Macaca mulatta NUCB1 (Nucleobindin-1) [F6ZVE3]

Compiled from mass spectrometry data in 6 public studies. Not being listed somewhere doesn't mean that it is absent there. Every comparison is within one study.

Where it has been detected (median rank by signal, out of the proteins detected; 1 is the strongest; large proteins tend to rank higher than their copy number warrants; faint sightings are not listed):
- pituitary gland: #210 of 7200 (1 study)
- cerebrospinal fluid: #140 of 750 (1 study)
- superior temporal gyrus: #1000 of 6000 (1 study)
- thyroid gland: #960 of 5000 (1 study)
- adrenal gland: #1200 of 7100 (1 study)
- spleen: #1200 of 6400 (1 study)
- seminal plasma: #670 of 1600 (1 study)
- ovary: #1200 of 4400 (1 study)
- liver: #1300 of 4900 (1 study)
- duodenum: #1500 of 5900 (1 study)
- fallopian tube: #1600 of 6400 (1 study)
- skin of back: #1700 of 5300 (1 study)
- carotid artery: #1600 of 4500 (1 study)
- ileocecum: #1800 of 5300 (1 study)
- aortic arch: #1700 of 4800 (1 study)
- cecum: #2100 of 6500 (1 study)
- stomach: #2200 of 6600 (1 study)
- kidney: #2100 of 5900 (1 study)
- femoral artery: #1700 of 3500 (1 study)
- hippocampus: #2200 of 5800 (1 study)
- lung: #2300 of 6200 (1 study)
- facial skin: #1800 of 3400 (1 study)
- supramarginal gyrus: #2400 of 6200 (1 study)
- hypothalamus: #2500 of 6100 (1 study)
- uterus: #2300 of 4800 (1 study)
- pancreas: #2500 of 5300 (1 study)
- frontal pole: #2700 of 6000 (1 study)
- thymus: #3900 of 6800 (1 study)

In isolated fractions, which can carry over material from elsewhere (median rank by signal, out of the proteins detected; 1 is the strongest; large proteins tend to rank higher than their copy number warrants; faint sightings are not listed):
- amniotic fluid, depleted of abundant proteins: #130 of 1300 (1 study)
- prefrontal cortex, heat-stable fraction: #150 of 1200 (1 study)

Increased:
- gestation day 135 vs day 85, in albumin-depleted amniotic fluid from pregnant rhesus macaques: 1.6-fold (n=7)

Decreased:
- rejection ongoing vs surviving non-rejected graft, in aqueous humor of rhesus macaques with porcine corneal xenografts: 3-fold (n=5)